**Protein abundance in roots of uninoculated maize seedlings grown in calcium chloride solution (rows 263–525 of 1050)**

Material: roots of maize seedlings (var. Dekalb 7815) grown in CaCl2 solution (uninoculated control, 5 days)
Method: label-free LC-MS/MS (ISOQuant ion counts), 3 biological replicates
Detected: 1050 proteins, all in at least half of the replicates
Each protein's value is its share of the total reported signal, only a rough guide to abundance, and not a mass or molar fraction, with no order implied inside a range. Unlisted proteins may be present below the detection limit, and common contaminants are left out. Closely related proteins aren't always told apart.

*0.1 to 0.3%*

| Gene | Name |
| --- | --- |
| GLN5 | Glutamine synthetase root isozyme 4 |
| GLN6 | Glutamine synthetase root isozyme 1 |
| LOC100194311 | Proteasome subunit beta type |
| LOC732806 | Restorer of fertility2 |
| MMT1 | Methionine S-methyltransferase |
| TUBB7 | Tubulin beta-7 chain |
| ZEAMMB73_Zm00001d005090 | Clathrin heavy chain 2 |
| ZEAMMB73_Zm00001d006651 | Tubulin alpha-5 chain |
| ZEAMMB73_Zm00001d018090 | Annexin |

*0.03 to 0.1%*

| Gene | Description |
| --- | --- |
| adh1F | Cystathionine beta synthase domain protein1 |
| aoc | Allene oxide cyclase1 |
| B4G0F3 | Probable bifunctional methylthioribulose-1-phosphate dehydratase/enolase-phosphatase E1 |
| BX7 | TRIBOA-glucoside O-methyltransferase BX7 |
| CCP1 | Cysteine proteinase 1 |
| CGTb | Glycosyltransferase |
| FPS | Farnesyl pyrophosphate synthase |
| HSP70 | Heat shock 70 kDa protein |
| HSP82 | Heat shock protein 82 |
| LOC100191154 | Proteasome subunit alpha type |
| LOC100191248 | 20 kDa chaperonin chloroplastic |
| LOC100191368 | 60S ribosomal protein L7-2 |
| LOC100191453 | NADH dehydrogenase [ubiquinone] iron-sulfur protein 1 mitochondrial |
| LOC100191456 | T-complex protein 1 subunit delta |
| LOC100191841 | Isocitrate dehydrogenase |
| LOC100191848 | Ras-related protein RABD2c |
| LOC100191912 | 60S ribosomal protein L13a-1 |
| LOC100192102 | GDP-mannose 35-epimerase |
| LOC100192501 | 3-ketoacyl-CoA thiolase 2 peroxisomal |
| LOC100192778 | 60S ribosomal protein L22-2 |
| LOC100192878 | 60S ribosomal protein L18-3 |
| LOC100193240 | 40S ribosomal protein S5-2 |
| LOC100193258 | 60S ribosomal protein L27 |
| LOC100193335 | Ras-related protein RABA2a |
| LOC100193477 | T-complex protein 1 subunit zeta |
| LOC100193672 | 60S ribosomal protein L33-B |
| LOC100193695 | Ketol-acid reductoisomerase |
| LOC100193720 | 40S ribosomal protein S25-1 |
| LOC100194018 | USP family protein |
| LOC100194034 | Peroxidase |
| LOC100194044 | 40S ribosomal protein S20-1 |
| LOC100194265 | 40S ribosomal protein S16-3 |
| LOC100194289 | 60S ribosomal protein L32 |
| LOC100216714 | Glycosyl hydrolase family 81 protein |
| LOC100217011 | Peroxidase |
| LOC100217047 | Ras-related protein RABB1a |
| LOC100217157 | Elongation initiation factor2 |
| LOC100217184 | Gamma carbonic anhydrase 1 mitochondrial |
| LOC100217188 | Heat shock protein 4 |
| LOC100272402 | Proline--tRNA ligase cytoplasmic |
| LOC100272558 | Alpha/beta-Hydrolases superfamily protein |
| LOC100272570 | Oxysterol-binding protein-related protein 3B |
| LOC100272622 | Ras-related protein RABG3f |
| LOC100272769 | 26S protease regulatory subunit 7 homolog A |
| LOC100272855 | T-complex protein 1 subunit eta |
| LOC100272940 | 26S proteasome non-ATPase regulatory subunit 4-like protein |
| LOC100273061 | Peroxidase |
| LOC100273121 | Carboxypeptidase |
| LOC100273417 | V-type proton ATPase subunit E3 |
| LOC100273676 | Dihydroxy-acid dehydratase chloroplastic |
| LOC100273717 | Spliceosome RNA helicase BAT1 isoform 1 |
| LOC100274292 | Hydroxyproline-rich glycoprotein family protein |
| LOC100274318 | Mitochondrial dicarboxylate/tricarboxylate transporter DTC |
| LOC100274443 | 26S proteasome non-ATPase regulatory subunit 1 homolog |
| LOC100274480 | Putative desiccation-related protein LEA14 |
| LOC100274585 | Dirigent protein |
| LOC100274592 | Isocitrate dehydrogenase |
| LOC100278140 | Mitochondrial Rho GTPase |
| LOC100279566 | Subtilisin-like protease SBT1.4 |
| LOC100279833 | OSJNBb0026E15.9-like protein |
| LOC100279978 | Carboxypeptidase |
| LOC100280155 | Phospholipase D |
| LOC100280324 | Succinate dehydrogenase [ubiquinone] flavoprotein subunit, mitochondrial |
| LOC100280498 | Putative TCP-1/cpn60 chaperonin family protein isoform 1 |
| LOC100280574 | V-type proton ATPase subunit H |
| LOC100280624 | Dihydrolipoyllysine-residue succinyltransferase component of 2-oxoglutarate dehydrogenase complex |
| LOC100280657 | 60S ribosomal protein L4-1 |
| LOC100280729 | Fasciclin-like arabinogalactan protein 2 |
| LOC100281032 | Peroxidase |
| LOC100281701 | RuBisCO large subunit-binding protein subunit alpha |
| LOC100282031 | Peptidylprolyl isomerase |
| LOC100282052 | Peroxiredoxin-5 |
| LOC100282190 | Pyrophosphate--fructose 6-phosphate 1-phosphotransferase subunit beta |
| LOC100282199 | Chorismate synthase |
| LOC100282392 | GroES-like zinc-binding alcohol dehydrogenase family protein |
| LOC100282503 | L-lactate dehydrogenase |
| LOC100282568 | Adenine phosphoribosyltransferase 1 chloroplastic |
| LOC100282706 | Proteasome subunit alpha type |
| LOC100282838 | ERBB-3 BINDING PROTEIN 1 |
| LOC100282862 | 40S ribosomal protein S9-2 |
| LOC100282948 | ATP-citrate synthase |
| LOC100282981 | Glyceraldehyde-3-phosphate dehydrogenase |
| LOC100283088 | Glycosyltransferase |
| LOC100283154 | Sarcosine oxidase |
| LOC100283201 | Minor allergen Alt a 7 |
| LOC100283365 | HXXXD-type acyl-transferase family protein |
| LOC100283424 | Putative carboxylesterase 2 |
| LOC100283433 | Cysteine protease5 |
| LOC100283444 | Aspartate--tRNA ligase 2 cytoplasmic |
| LOC100283650 | Nucleoside diphosphate kinase |
| LOC100283742 | Thioredoxin reductase |
| LOC100283791 | Fiber protein Fb19 |
| LOC100283794 | Jasmonate-induced protein |
| LOC100283826 | Cysteine protease 1 |
| LOC100283864 | Gibberellin receptor GID1L2 |
| LOC100283889 | Pyruvate dehydrogenase E1 component subunit alpha |
| LOC100283901 | Ras-related protein RABH1b |
| LOC100283981 | Proteasome subunit beta |
| LOC100284286 | Succinate--CoA ligase |
| LOC100284307 | Aldolase-type TIM barrel family protein |
| LOC100284565 | Stem 28 kDa glycoprotein |
| LOC100284707 | Elongation factor 1-alpha |
| LOC100284817 | Phosphoserine aminotransferase |
| LOC100285211 | Putative UDP-arabinopyranose mutase 5 |
| LOC100285213 | Heat shock 70 kDa protein 14 |
| LOC100286074 | 60S ribosomal protein L18a |
| LOC100286168 | Heat shock 70 kDa protein 6 chloroplastic |
| LOC100286357 | 60S ribosomal protein L27a-3 |
| LOC100304315 | Aconitate hydratase |
| LOC100381284 | Serine/threonine-protein phosphatase |
| LOC100382449 | Aldehyde dehydrogenase |
| LOC100382493 | T-complex protein 1 subunit theta |
| LOC100382844 | Gamma carbonic anhydrase 2 mitochondrial |
| LOC100383470 | Monocopper oxidase-like protein SKU5 |
| LOC100383847 | 2-oxoglutarate dehydrogenase E1 component |
| LOC100501392 | Inosine-5'-monophosphate dehydrogenase |
| LOC100502020 | Fructose-bisphosphate aldolase |
| LOC100502178 | Fructokinase-1 |
| LOC100502201 | 60S ribosomal protein L30-2 |
| LOC103627107 | Aminopeptidase |
| LOC103627358 | Glycerophosphodiester phosphodiesterase GDPDL3 |
| LOC103629163 | Putative acetylornithine/succinylornithine aminotransferase family protein |
| LOC103630125 | Heat shock 70 kDa protein 14 |
| LOC103632817 | Copper transporter 5 |
| LOC103634525 | Pathogenesis-related protein 10 |
| LOC103635254 | Peroxidase |
| LOC103639054 | 40S ribosomal protein S19-3 |
| LOC103640907 | Alanine--tRNA ligase |
| LOC103641995 | Extensin-like protein |
| LOC103642212 | Harpin inducing protein |
| LOC103643317 | Aminopeptidase |
| LOC103643902 | Exportin-2 |
| LOC103650892 | 60S ribosomal protein L5-1 homolog a |
| LOC109943525 | Phenylalanine ammonia-lyase |
| LOC541946 | Glycine cleavage system P protein |
| LOC542166 | 4-coumarate--CoA ligase 1 |
| LOC542177 | Pyruvate kinase |
| LOC542185 | Chaperonin 60 subunit beta 2 chloroplastic |
| LOC542344 | Plastid phosphate/phosphoenolpyruvate translocator2 |
| LOC542360 | Nucleoredoxin1 |
| LOC542369 | Catalase |
| LOC542370 | Catalase |
| LOC542417 | Tubulin beta chain |
| LOC542459 | S-(hydroxymethyl)glutathione dehydrogenase |
| LOC542519 | Peptidylprolyl isomerase |
| LOC542525 | Chitinase chem5 |
| LOC542702 | Phospholipase D |
| mbd115 | Brain acid soluble protein 1 |
| MPAO1 | Polyamine oxidase 1 |
| nfa104 | Nucleosome/chromatin assembly factor A104 |
| P19950 | Small ribosomal subunit protein uS11z |
| PFP-ALPHA | Pyrophosphate--fructose 6-phosphate 1-phosphotransferase subunit alpha |
| PIP1-1 | Aquaporin PIP1-1 |
| Ppc1C | Phosphoenolpyruvate carboxylase2 |
| RAB2A | Ras-related protein Rab-2-A |
| YPTM2 | GTP-binding protein YPTM2 |
| ZEAMMB73_Zm00001d002006 | H(+)-ATPase 5 |
| ZEAMMB73_Zm00001d002275 | ABC transporter C family member 2 |
| ZEAMMB73_Zm00001d002339 | 40S ribosomal protein S11 |
| ZEAMMB73_Zm00001d002853 | Putative beta-D-xylosidase 6 |
| ZEAMMB73_Zm00001d003257 | 26S proteasome non-ATPase regulatory subunit 6-like protein |
| ZEAMMB73_Zm00001d003457 | PLAT domain-containing protein 3 |
| ZEAMMB73_Zm00001d003857 | Calnexin homolog1 |
| ZEAMMB73_Zm00001d003974 | Phosphoenolpyruvate carboxylase family protein |
| ZEAMMB73_Zm00001d005276 | Polyadenylate-binding protein |
| ZEAMMB73_Zm00001d005421 | Aquaporin PIP2-2 |
| ZEAMMB73_Zm00001d005649 | Voltage-dependent anion channel protein1a |
| ZEAMMB73_Zm00001d006107 | Pyruvate dehydrogenase E1 component subunit beta |
| ZEAMMB73_Zm00001d007161 | Peroxidase |
| ZEAMMB73_Zm00001d008379 | Cysteine synthase |
| ZEAMMB73_Zm00001d008619 | Triose phosphate isomerase3 |
| ZEAMMB73_Zm00001d008744 | Transaminase/transferase |
| ZEAMMB73_Zm00001d009146 | S-adenosylmethionine synthase |
| ZEAMMB73_Zm00001d009182 | Enoyl-CoA hydratase1 |
| ZEAMMB73_Zm00001d009638 | Ketol-acid reductoisomerase |
| ZEAMMB73_Zm00001d009640 | Malate dehydrogenase |
| ZEAMMB73_Zm00001d010614 | 40S ribosomal protein S26 |
| ZEAMMB73_Zm00001d011349 | 3-N-debenzoyl-2-deoxytaxol N-benzoyltransferase |
| ZEAMMB73_Zm00001d011741 | 40S ribosomal protein S24 |
| ZEAMMB73_Zm00001d012978 | 40S ribosomal protein S23-2 |
| ZEAMMB73_Zm00001d013737 | Serpin-Z1 |
| ZEAMMB73_Zm00001d013777 | Uncharacterized protein |
| ZEAMMB73_Zm00001d017522 | Tripeptidyl-peptidase 2 |
| ZEAMMB73_Zm00001d018629 | Dirigent protein |
| ZEAMMB73_Zm00001d018758 | Succinate dehydrogenase1 |
| ZEAMMB73_Zm00001d019106 | Coatomer subunit gamma |
| ZEAMMB73_Zm00001d019221 | Nitrile-specifier protein 1 |
| ZEAMMB73_Zm00001d019283 | Calreticulin |
| ZEAMMB73_Zm00001d019287 | Protein transport protein SEC13 homolog B |
| ZEAMMB73_Zm00001d019467 | Spermidine synthase 2 |
| ZEAMMB73_Zm00001d019926 | Enoyl-[acyl-carrier-protein] reductase |
| ZEAMMB73_Zm00001d021050 | Ribulose-phosphate 3-epimerase |
| ZEAMMB73_Zm00001d021893 | ARM repeat superfamily protein |
| ZEAMMB73_Zm00001d022513 | Elongation factor 1-beta 2 |
| ZEAMMB73_Zm00001d023734 | Glycine-rich protein2 |
| ZEAMMB73_Zm00001d024000 | Beta-glucosidase3 |
| ZEAMMB73_Zm00001d024952 | Aconitate hydratase |
| ZEAMMB73_Zm00001d025402 | Peroxidase |
| ZEAMMB73_Zm00001d025617 | General regulatory factor2 |
| ZEAMMB73_Zm00001d026415 | Beta-D-xylosidase 4 |
| ZEAMMB73_Zm00001d026653 | BR-signaling kinase 3 |
| ZEAMMB73_Zm00001d027326 | Actin-related protein 4 |
| ZEAMMB73_Zm00001d027490 | Plasma membrane ATPase |
| ZEAMMB73_Zm00001d027558 | Aconitate hydratase 1 |
| ZEAMMB73_Zm00001d027707 | Cell division control protein 48 homolog D |
| ZEAMMB73_Zm00001d027896 | Proteasome subunit alpha type |
| ZEAMMB73_Zm00001d028183 | T-complex protein 1 subunit gamma |
| ZEAMMB73_Zm00001d029762 | Hexose transporter |
| ZEAMMB73_Zm00001d030694 | Thaumatin-like protein |
| ZEAMMB73_Zm00001d031627 | Nuclear transport factor 2A |
| ZEAMMB73_Zm00001d031659 | Pyruvate dehydrogenase E1 component subunit beta |
| ZEAMMB73_Zm00001d032114 | D-3-phosphoglycerate dehydrogenase 2 chloroplastic |
| ZEAMMB73_Zm00001d032605 | Alpha-galactosidase |
| ZEAMMB73_Zm00001d032859 | Cell division control protein 48 homolog D |
| ZEAMMB73_Zm00001d033128 | 60S ribosomal protein L10-3 |
| ZEAMMB73_Zm00001d033147 | 60S ribosomal protein L24-2 |
| ZEAMMB73_Zm00001d033623 | Lipoxygenase |
| ZEAMMB73_Zm00001d036401 | Endoplasmin-like protein |
| ZEAMMB73_Zm00001d036541 | Insect resistance2 |
| ZEAMMB73_Zm00001d036608 | Glycosyl hydrolase family 31 protein |
| ZEAMMB73_Zm00001d037018 | DUF538 family protein |
| ZEAMMB73_Zm00001d038649 | 14-3-3-like protein GF14 nu |
| ZEAMMB73_Zm00001d038851 | Nucleosome assembly protein 1 |
| ZEAMMB73_Zm00001d039173 | Hypersensitive induced reaction3 |
| ZEAMMB73_Zm00001d039777 | Cell number regulator 8 |
| ZEAMMB73_Zm00001d040084 | Fructose-bisphosphate aldolase |
| ZEAMMB73_Zm00001d040503 | Retrovirus-related Pol polyprotein LINE-1 |
| ZEAMMB73_Zm00001d040705 | Peroxidase |
| ZEAMMB73_Zm00001d040850 | Shikimate biosynthesis protein aroDE |
| ZEAMMB73_Zm00001d041569 | Translocon-associated protein beta (TRAPB) family protein |
| ZEAMMB73_Zm00001d041785 | Coatomer subunit delta |
| ZEAMMB73_Zm00001d042323 | 40S ribosomal protein S7 |
| ZEAMMB73_Zm00001d042453 | Aldolase1 |
| ZEAMMB73_Zm00001d044339 | Aldehyde dehydrogenase3 |
| ZEAMMB73_Zm00001d044648 | Alpha-L-arabinofuranosidase 1 |
| ZEAMMB73_Zm00001d044920 | NAD(P)H dehydrogenase C1 |
| ZEAMMB73_Zm00001d045027 | 3-oxoacyl-[acyl-carrier-protein] synthase I chloroplastic |
| ZEAMMB73_Zm00001d045139 | Vacuolar proton pump homolog1 |
| ZEAMMB73_Zm00001d045482 | Serine/threonine-protein phosphatase 2A 65 kDa regulatory subunit A beta isoform |
| ZEAMMB73_Zm00001d045577 | 60S ribosomal protein L9-1 |
| ZEAMMB73_Zm00001d046352 | Elongation factor 1-gamma 3 |
| ZEAMMB73_Zm00001d048065 | Tubulin alpha chain |
| ZEAMMB73_Zm00001d048091 | ATP synthase subunit gamma mitochondrial |
| ZEAMMB73_Zm00001d048707 | Glycosyltransferase |
| ZEAMMB73_Zm00001d049020 | O-methyltransferase ZRP4 |
| ZEAMMB73_Zm00001d049099 | Protein disulfide-isomerase |
| ZEAMMB73_Zm00001d049155 | Sec23/Sec24 protein transport family protein |
| ZEAMMB73_Zm00001d050917 | Glycerophosphodiester phosphodiesterase GDPDL3 |
| ZEAMMB73_Zm00001d052314 | Ubiquitin-activating enzyme E1 2 |
| ZEAMMB73_Zm00001d053453 | Phosphoenolpyruvate carboxylase isoform 1 |
| ZEAMMB73_Zm00001d053576 | Putative elongation factor 1-gamma 2 |
| ZEAMMB73_Zm00001d053798 | Glyceraldehyde-3-phosphate dehydrogenase GAPCP1 chloroplastic |
| ZEAMMB73_Zm00001d053865 | Tyrosine-sulfated glycopeptide receptor 1 |
| ZEAMMB73_Zm00001d053881 | 26S proteasome non-ATPase regulatory subunit 2 homolog |